Title: Toxoplasma gondii TGGT1_250820 – Uncharacterized protein

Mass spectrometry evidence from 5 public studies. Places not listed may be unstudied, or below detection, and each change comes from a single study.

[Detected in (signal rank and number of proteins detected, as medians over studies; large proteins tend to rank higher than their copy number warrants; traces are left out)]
  tachyzoites [#440 of 4400 (3 studies, 250 to 470)]
  cultured cells [#380 of 2600 (1 study)]

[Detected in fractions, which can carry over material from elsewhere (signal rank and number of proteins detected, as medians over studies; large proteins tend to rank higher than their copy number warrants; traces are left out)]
  tachyzoites, cytoskeleton [#210 of 980 (1 study)]